At4g03020 (Transducin family protein) in Arabidopsis thaliana [AT4G03020]

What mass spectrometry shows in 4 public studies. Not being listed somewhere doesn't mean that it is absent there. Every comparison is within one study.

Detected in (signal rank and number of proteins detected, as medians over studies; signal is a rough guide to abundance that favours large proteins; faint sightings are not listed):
- seed [#2900 of 7800 (1 study)]

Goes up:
- snap33-1 mutant vs wild type [12-day-old Arabidopsis thaliana seedlings]: 2.4-fold (n=3)
- nitrogen starvation vs control with nitrogen [Arabidopsis thaliana Col-0 plants]: 3.2-fold (n=4)
- nitrogen starvation vs control with nitrogen, in atg5 knockout [Arabidopsis thaliana plants]: 2.6-fold (n=4)
- nitrogen starvation vs control with nitrogen, in atg7 knockout [Arabidopsis thaliana plants]: 2.3-fold (n=4)

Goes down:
- imbibed (48 h) vs after-ripened seeds, monosomal fraction [seeds of Arabidopsis thaliana accession Cvi-0]: 1.9-fold (n=3)